## Os04g0538100 protein (Os04g0538100) in Oryza sativa [Q0JBE3]

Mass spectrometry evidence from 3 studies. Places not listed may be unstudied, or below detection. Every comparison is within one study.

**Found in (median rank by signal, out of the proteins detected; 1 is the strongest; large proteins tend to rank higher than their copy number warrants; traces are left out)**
- seedling [#320 of 4200 (1 study)]
- leaf (Oryza sativa with Schizotetranychus oryzae) [#280 of 510 (1 study)]
- shoot (Oryza sativa with Rhizoctonia solani) [#850 of 4300 (1 study)]
- shoot [#880 of 4300 (1 study)]